**cspA-II (Nucleic acid cold-shock chaperone), Pseudomonas putida**

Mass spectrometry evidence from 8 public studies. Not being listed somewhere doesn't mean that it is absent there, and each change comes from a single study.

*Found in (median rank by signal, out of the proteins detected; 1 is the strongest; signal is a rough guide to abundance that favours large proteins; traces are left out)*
cultured cells; no. 58 of 2100 (8 studies, middle half 29 to 110)

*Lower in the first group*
Pseudomonas putida KT2440 CRISPRi strains engineered for isoprenol production; CRISPRi PP_0751+PP_4191 vs control strain: 1.8-fold (n=3)

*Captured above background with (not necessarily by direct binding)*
Pseudomonas putida KT2440 cells labeled in situ and enriched on streptavidin; PQQ6 probe vs native PQQ: 2-fold (n=4)